AAEL004500-PA (AaeL_AAEL004500), Aedes aegypti

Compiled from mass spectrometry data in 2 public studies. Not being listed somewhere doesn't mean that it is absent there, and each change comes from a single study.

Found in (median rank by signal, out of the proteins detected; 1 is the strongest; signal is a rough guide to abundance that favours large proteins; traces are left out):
* midgut — rank 14 of 2900 (1 study)
* Aag-2 cells — rank 31 of 1400 (1 study)
* Aag-2 cells (Aedes aegypti with Chikungunya virus) — rank 39 of 1300 (1 study)